## Superoxide dismutase [Mn] 1 (sodA) in Staphylococcus aureus

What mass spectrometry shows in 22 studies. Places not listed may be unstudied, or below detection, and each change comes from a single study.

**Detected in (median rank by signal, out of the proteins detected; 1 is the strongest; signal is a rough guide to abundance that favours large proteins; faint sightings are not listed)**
• cultured cells [no. 120 of 1300 (20 studies, middle half 62 to 160)]

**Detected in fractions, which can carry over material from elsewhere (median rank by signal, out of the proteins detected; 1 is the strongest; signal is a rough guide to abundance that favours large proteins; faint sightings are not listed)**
• cultured cells, culture medium [no. 120 of 590 (3 studies, 66 to 320)]

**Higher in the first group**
• Staphylococcus aureus NCTC 8325 cultures in exponential growth phase; 3.13 µM I16 vs DMSO, exponential phase: 2x (n=3)
• Staphylococcus aureus NCTC 8325 cultures in stationary growth phase; 3.13 µM I16 vs DMSO, stationary phase: 1.6x (n=3)
• Staphylococcus aureus USA300 LAC wild-type cells grown in TSB; 500 µM 2,2-dipyridyl (6 h) vs untreated: 1.5x (n=3)
• Staphylococcus aureus USA300 Lac (JE2) cells; 6 µM L15 (5 h) vs DMSO: 1.8x (n=4)

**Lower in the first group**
• Staphylococcus aureus cultures exposed to acidic DMEM; stp deletion vs wild type: 1.8x (n=4)
• ciprofloxacin-resistant Staphylococcus aureus (strain NCTC 8325 background); A549 cell infection environment vs TSB medium: 1.7x (n=3)
• ciprofloxacin-sensitive Staphylococcus aureus (strain NCTC 8325 background); A549 cell infection environment vs TSB medium: 3.1x (n=3)
• Staphylococcus aureus USA300 JE2 strains grown in Mueller-Hinton broth; monensin-resistant mutant 2 vs susceptible parent strain: 2x (n=2)
• Staphylococcus aureus USA300 JE2 strains grown in Mueller-Hinton broth; monensin-resistant mutant 3 vs susceptible parent strain: 1.8x (n=2)
• Staphylococcus aureus USA300 JE2 strains grown in Mueller-Hinton broth; monensin-resistant mutant 4 vs susceptible parent strain: 2.2x (n=2)
• Staphylococcus aureus JE2 (MRSA) cultures grown on agar; growth in milk vs growth on BHI: 2.9x (n=5)
• Staphylococcus aureus JE2 (MRSA) cultures grown on agar; growth in milk vs growth on bovine serum: 3.5x (n=5)